**Escherichia coli yheT AB hydrolase-1 domain-containing protein**

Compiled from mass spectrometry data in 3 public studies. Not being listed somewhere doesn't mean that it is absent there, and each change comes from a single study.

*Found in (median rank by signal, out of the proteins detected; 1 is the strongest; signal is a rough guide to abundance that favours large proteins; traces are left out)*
cultured cells (Escherichia coli with Escherichia virus T7): #1400 of 2700 (1 study)

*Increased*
Escherichia coli K-12 MG1655 cultures | 5x rnpA49 amplification vs rnpA49 parent, both at 40 C | 1.9× (n=2)

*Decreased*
uropathogenic Escherichia coli CFT073 cells grown in MOPS glucose minimal medium | fur deletion vs wild type, anaerobic growth | 2.5× (n=3)
uropathogenic Escherichia coli CFT073 cells grown in MOPS glucose minimal medium | fur ryhB double deletion vs wild type, anaerobic growth | 2.7× (n=3)